**Mus musculus Arhgef7 – Rho guanine nucleotide exchange factor 7 (entries 1 to 194 of 388)**

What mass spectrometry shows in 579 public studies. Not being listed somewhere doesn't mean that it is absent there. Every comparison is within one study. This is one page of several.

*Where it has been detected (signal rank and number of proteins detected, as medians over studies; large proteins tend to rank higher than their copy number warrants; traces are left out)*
liver sinusoidal endothelial cells: #370 of 6500 (1 study)
liver endothelial cells: #410 of 4100 (1 study)
embryo head: #690 of 7400 (1 study)
thalamus: #820 of 8800 (1 study)
cortical neurons (Mus musculus with West Nile virus): #630 of 4800 (1 study)
glomerular endothelial cells: #630 of 4000 (1 study)
B16 cells: #820 of 5600 (1 study)
prefrontal cortex: #850 of 5600 (4 studies, 740 to 1200)
LLC cells: #890 of 5500 (1 study)
MutuDC cells: #1000 of 6400 (1 study)
bEnd.3 cells: #980 of 5300 (2 studies, 670 to 1300)
glomeruli: #1300 of 9700 (1 study)
frontal cortex: #990 of 5400 (2 studies, 880 to 1100)
neocortex: #980 of 5100 (1 study)
macrophages: #1000 of 5500 (2 studies, 950 to 1100)
cortico-hippocampal neurons: #870 of 3800 (1 study)
lung fibroblasts: #1200 of 7100 (1 study)
cortical neurons: #1000 of 5200 (8 studies, middle half 860 to 1300)
immortalized bone marrow-derived macrophages: #980 of 4400 (5 studies, 670 to 3700)
RAW264.7 cells (Mus musculus with Streptococcus suis): #790 of 2800 (1 study)
primary neurons: #1400 of 9200 (1 study)
corpus callosum: #1100 of 5100 (2 studies, 810 to 1300)
striatum: #1200 of 5700 (7 studies, 590 to 1600)
late 2-cell embryo: #1100 of 5200 (2 studies, 950 to 1300)
midbrain: #1100 of 5100 (1 study)
forebrain: #1400 of 7600 (1 study)
cultured hippocampal neurons: #1100 of 4400 (1 study)
late 1-cell embryo: #1200 of 5200 (2 studies, 980 to 1400)
lung: #1200 of 5700 (19 studies, middle half 1100 to 1500)
Hoxb8-derived macrophages: #1200 of 5100 (2 studies, 430 to 1900)
cerebral microvessels: #800 of 2300 (1 study)
Purkinje cells: #860 of 2600 (1 study)
ML-1 cells: #1400 of 7000 (1 study)
embryonic cerebral cortex: #1300 of 6200 (2 studies, 1300 to 1400)
mast cells: #1400 of 6600 (1 study)
brain: #1200 of 5000 (43 studies, middle half 890 to 1500)
diaphragm: #1400 of 6100 (1 study)
hypothalamus: #1400 of 6200 (6 studies, 1000 to 1900)
activated B cells: #1600 of 7800 (2 studies, 940 to 2300)
hippocampal neurons: #1600 of 7300 (2 studies, 830 to 2300)
neural stem cells: #1500 of 6500 (2 studies, 1300 to 1700)
MH22a cells: #1500 of 6300 (1 study)
kidney glomerulus: #1700 of 8800 (1 study)
cortical astrocytes: #1500 of 6500 (1 study)
cerebral cortex: #1300 of 4500 (15 studies, middle half 920 to 1700)
bone marrow-derived macrophages: #1300 of 5100 (11 studies, middle half 1100 to 1500)
hippocampus: #1200 of 4300 (38 studies, middle half 990 to 1400)
gonadal white adipocytes: #1600 of 7600 (1 study)
E0771 cells: #1500 of 6000 (1 study)
podocytes: #1400 of 5500 (2 studies, 1300 to 1600)
spinal cord macrophages: #1800 of 8400 (1 study)
spinal cord stem cell cultures: #1300 of 4900 (1 study)
anterior presomitic mesoderm: #1700 of 7500 (1 study)
bone marrow inflammatory monocytes: #1600 of 6700 (1 study)
cardiac endothelial cells: #890 of 2100 (1 study)
olfactory bulb: #1200 of 3600 (3 studies, 1100 to 1600)
somites: #1700 of 7500 (1 study)
heart endothelial cells: #570 of 820 (1 study)
natural killer cells: #1400 of 4600 (1 study)
IMG microglial cells: #1800 of 7700 (2 studies, 1000 to 2500)
preosteoclasts: #1500 of 5600 (1 study)
cortical cultures: #1300 of 4200 (1 study)
posterior presomitic mesoderm: #1700 of 7400 (1 study)
muscle stem cells: #1600 of 5900 (2 studies, 1400 to 1700)
B16-F10 cells: #1800 of 7400 (1 study)
pericytes: #1500 of 5000 (1 study)
adipose tissue: #1700 of 6500 (1 study)
MII oocytes: #1500 of 5200 (3 studies, 970 to 1500)
RAW264.7 cells: #1500 of 4900 (5 studies, 800 to 2800)
cerebellum: #1300 of 3600 (11 studies, middle half 1200 to 1600)
cultured microglia: #1800 of 7000 (1 study)
iKras PDAC cells: #1500 of 5100 (1 study)
microglia: #1700 of 6000 (9 studies, middle half 1400 to 2200)
nucleus accumbens: #1300 of 3500 (2 studies, 1100 to 1400)
osteoclasts: #1300 of 3400 (1 study)
cardiac outflow tract: #1700 of 6200 (1 study)
glomerulus: #1600 of 5100 (4 studies, 1100 to 2000)
N9 microglia: #1700 of 6300 (1 study)
cortical cultures (Mus musculus with Human alphaherpesvirus 1): #1400 of 4100 (1 study)
Neuro-2a cells: #1900 of 7200 (2 studies, 910 to 2800)
thymus: #2000 of 7900 (2 studies, 1300 to 2600)
ovary: #1800 of 6900 (2 studies, 1600 to 2000)
mixed forebrain culture: #1300 of 3300 (1 study)
hepatoma cells: #2100 of 8600 (1 study)
blood progenitor cells: #2000 of 8300 (1 study)
calvaria: #1500 of 4600 (1 study)
thoracic aorta: #2000 of 7900 (1 study)
spleen: #1900 of 7000 (10 studies, middle half 1600 to 2000)
stomach: #2000 of 7700 (3 studies, 1900 to 2500)
full-grown oocytes: #1400 of 3800 (2 studies, 1300 to 1500)
leukemia stem cells: #1800 of 6100 (2 studies, 1300 to 2300)
AML cells: #1700 of 5600 (1 study)
cecal submucosal edema: #1000 of 2100 (1 study)
heart left ventricle: #1600 of 4700 (2 studies, 1200 to 1900)
spermatocytes: #1900 of 7000 (1 study)
hippocampal slice culture: #970 of 1800 (1 study)
colon epithelium (Mus musculus with Citrobacter rodentium): #1900 of 6300 (1 study)
lung tumor: #1800 of 5500 (1 study)
alveolar type 2 cells: #1500 of 3700 (1 study)
intestine: #2100 of 7800 (2 studies, 2000 to 2300)
LM3 cells: #1900 of 5800 (1 study)
spinal cord neural stem cells: #1800 of 5400 (1 study)
cardiomyocytes: #1900 of 5800 (2 studies, 1200 to 2600)
small intestine: #2000 of 6000 (2 studies, 1800 to 2100)
mini-oocytes: #2000 of 6000 (1 study)
forepaw: #1500 of 3500 (1 study)
spermatogonia: #2000 of 5900 (2 studies, 1500 to 2400)
activated CD4+ T cells: #1700 of 4600 (2 studies, 1500 to 1900)
NSC-34 cells: #2000 of 6300 (1 study)
spleen B cells: #2000 of 5900 (2 studies, 1600 to 2300)
C2C12 cells: #2000 of 6100 (2 studies, 1700 to 2300)
nucleus pulposus: #1700 of 4300 (1 study)
brainstem: #1800 of 5000 (2 studies, 1800 to 1900)
neural retina: #2100 of 6200 (2 studies, 1900 to 2300)
right atrium: #2000 of 5500 (2 studies, 1600 to 2400)
sciatic nerve: #2000 of 5500 (6 studies, 1700 to 2900)
forebrain excitatory neurons: #1800 of 4700 (1 study)
naive CD8+ T cells: #1900 of 4700 (2 studies, 1600 to 2100)
head: #2100 of 5800 (1 study)
dentate gyrus: #1700 of 3800 (2 studies, 1000 to 2400)
bone marrow monocytes: #1700 of 4100 (1 study)
immortalized macrophages: #1200 of 1900 (1 study)
embryo: #2000 of 5400 (2 studies, 1300 to 2700)
inhibitory forebrain neurons: #1700 of 3800 (1 study)
pancreas: #2400 of 7400 (2 studies, 1900 to 2800)
CLU177 cells: #1800 of 4100 (1 study)
blastocyst: #2000 of 5200 (2 studies, 1800 to 2200)
brain endothelial cells: #2100 of 5500 (3 studies, 1100 to 2100)
colon epithelial cells: #2100 of 5800 (4 studies, 1800 to 3300)
tendon: #1700 of 3600 (1 study)
kidney: #2100 of 5800 (18 studies, middle half 2000 to 2500)
tenocytes: #2200 of 6200 (1 study)
left atrium: #2000 of 5300 (2 studies, 1500 to 2600)
mIMCD-3 cells: #2000 of 5100 (2 studies)
CGR8 cells: #2200 of 6000 (1 study)
mesangial cells: #1700 of 3500 (1 study)
motor cortex: #1300 of 2100 (1 study)
blood myeloid cells: #2200 of 6000 (1 study)
BV-2 cells: #2300 of 6200 (3 studies, 1500 to 2600)
neural progenitor cells: #2000 of 4600 (2 studies, 1300 to 2600)
testis: #2200 of 5900 (7 studies, 1700 to 4600)
reticulocytes: #1300 of 1900 (1 study)
skeletal muscle: #1800 of 3700 (7 studies, 1500 to 2400)
muscle-tendon junction: #1700 of 3400 (1 study)
visceral adipose tissue: #2300 of 6300 (2 studies, 1500 to 3100)
embryonic fibroblasts: #2400 of 6500 (18 studies, middle half 1700 to 3200)
large intestine: #2500 of 7300 (1 study)
peripheral nerve: #1600 of 2900 (1 study)
cytotoxic T cells: #2400 of 6600 (5 studies, 2300 to 2900)
primary myoblasts: #2100 of 5000 (2 studies, 1300 to 2900)
GT1-7 cells: #1800 of 3700 (1 study)
small cell lung cancer cells: #2300 of 5700 (1 study)
skin fibroblasts: #2200 of 5400 (1 study)
gonadal adipose tissue: #2400 of 6400 (1 study)
spleen T cells: #1700 of 3300 (1 study)
NCU10K cells: #1800 of 3600 (1 study)
bone marrow: #2600 of 7600 (2 studies, 1700 to 3600)
intestinal epithelial cells: #2600 of 7300 (1 study)
NIH-3T3 cells: #2400 of 6200 (4 studies, 1100 to 3500)
medial prefrontal cortex: #1500 of 2400 (1 study)
intestinal crypts: #1900 of 3800 (2 studies, 1700 to 2100)
Hepa 1-6 cells: #2700 of 7800 (1 study)
neuroblastoma tumor: #2800 of 8200 (2 studies, 2400 to 3200)
round spermatids: #2400 of 6100 (2 studies)
jejunum: #2700 of 7600 (2 studies, 2400 to 3000)
lymph node T cells: #2600 of 7000 (1 study)
kidney tubules: #2500 of 6600 (1 study)
B cells: #2600 of 6800 (2 studies, 2400 to 2700)
CD8+ T cells: #2600 of 6800 (10 studies, middle half 2200 to 3300)
bone marrow-derived macrophages (Mus musculus with Mycobacterium avium): #1500 of 2100 (1 study)
epididymal white adipose tissue: #2300 of 5500 (4 studies, 1600 to 2700)
lens fiber cells: #1500 of 2400 (1 study)
muscle: #1900 of 3500 (2 studies, 1600 to 2200)
dentate gyrus granule cell layer: #1900 of 3700 (1 study)
T cells: #2500 of 6100 (3 studies, 2000 to 3800)
Ba/F3 cells: #2300 of 5300 (2 studies, 1700 to 2900)
retinal progenitor cells: #2200 of 4700 (1 study)
subcutaneous adipose tissue: #2500 of 6200 (2 studies, 1900 to 3100)
fibroblasts: #2600 of 6400 (2 studies, 2000 to 3200)
left ventricle: #2200 of 4900 (4 studies, 1600 to 2400)
Th2 cells: #2700 of 7200 (2 studies, 2600 to 2900)
cancer-associated fibroblasts: #2400 of 5500 (1 study)
peritoneal mast cells: #2200 of 4700 (1 study)
naive CD4+ T cells: #2100 of 4200 (2 studies, 1700 to 2500)
hippocampal CA pyramidal cell layer: #2000 of 3800 (1 study)
right ventricle: #2300 of 4900 (3 studies, 1700 to 2300)
subcutaneous white adipose tissue: #2600 of 6100 (3 studies, 870 to 3000)
preCFU-E bone marrow progenitors: #2200 of 4400 (1 study)
oocytes: #2000 of 3700 (3 studies)
BMA3.1A7 cells: #2500 of 5500 (1 study)
bone marrow pro/pre-B cells: #2200 of 4200 (1 study)
kidney medullary cells: #2200 of 4200 (1 study)
heart: #2200 of 4500 (21 studies, middle half 1800 to 2400)
gastrocnemius muscle: #2100 of 3800 (4 studies, 1900 to 3100)